Title: Histidine decarboxylase (HDC) in Homo sapiens

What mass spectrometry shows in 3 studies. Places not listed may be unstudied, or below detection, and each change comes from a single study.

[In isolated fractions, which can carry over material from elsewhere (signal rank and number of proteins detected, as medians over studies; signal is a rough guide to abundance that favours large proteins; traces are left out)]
skin fibroblasts, extracellular vesicles  no. 100 of 520 (1 study)

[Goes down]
human MEG-01 megakaryoblastic cells; wild-type FLI1 overexpression vs empty vector: 1.5× (n=4)

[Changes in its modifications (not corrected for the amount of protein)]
S484 phosphorylation (P19113): human skin-derived mast cells cultured from skin; SCF (8 min) vs untreated: 4.9× lower (n=3)
S484 phosphorylation (P19113): human skin-derived mast cells cultured from skin; SCF (30 min) vs untreated: 6× lower (n=3)
S484 phosphorylation (P19113): human skin-derived mast cells cultured from foreskin tissue; SCF (8 min) vs untreated: 4.9× lower (n=3)
S484 phosphorylation (P19113): human skin-derived mast cells cultured from foreskin tissue; SCF (30 min) vs untreated: 6× lower (n=3)
S586 phosphorylation (P19113): human skin-derived mast cells cultured from skin; SCF (8 min) vs untreated: 3.3× higher (n=3)
S586 phosphorylation (P19113): human skin-derived mast cells cultured from skin; SCF (30 min) vs untreated: 3.4× higher (n=3)
S586 phosphorylation (P19113): human skin-derived mast cells cultured from foreskin tissue; SCF (8 min) vs untreated: 3.3× higher (n=3)
S586 phosphorylation (P19113): human skin-derived mast cells cultured from foreskin tissue; SCF (30 min) vs untreated: 3.4× higher (n=3)